**ALDOC Fructose-bisphosphate aldolase, Equus caballus**

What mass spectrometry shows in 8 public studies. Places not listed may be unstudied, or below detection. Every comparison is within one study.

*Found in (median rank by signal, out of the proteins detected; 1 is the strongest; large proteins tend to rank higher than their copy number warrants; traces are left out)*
right atrium [no. 110 of 3900 (2 studies, 86 to 130)]
right ventricle [no. 180 of 4600 (1 study)]
left atrium [no. 190 of 3100 (3 studies, 130 to 430)]
left ventricle [no. 210 of 3600 (2 studies, 160 to 250)]
dental pulp [no. 120 of 880 (1 study)]
myofibroblasts [no. 280 of 3200 (1 study)]
articular cartilage [no. 400 of 3000 (1 study)]
superficial digital flexor tendon [no. 820 of 4600 (1 study)]
deep digital flexor tendon [no. 1000 of 3900 (1 study)]
common digital extensor tendon [no. 1100 of 3800 (1 study)]
endometrium [no. 1300 of 2000 (1 study)]